ZMYND8 – Zinc finger MYND-type containing 8 in Sus scrofa

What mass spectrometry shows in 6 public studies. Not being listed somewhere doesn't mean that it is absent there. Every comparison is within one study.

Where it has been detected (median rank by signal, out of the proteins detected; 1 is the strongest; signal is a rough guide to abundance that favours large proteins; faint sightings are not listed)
- granulosa cells | no. 1300 of 3700 (2 studies, 990 to 1600)
- pancreatic ductal organoids | no. 3200 of 8300 (1 study)
- pancreas | no. 3300 of 6500 (2 studies, 2900 to 3800)
- endometrium | no. 3300 of 5100 (1 study)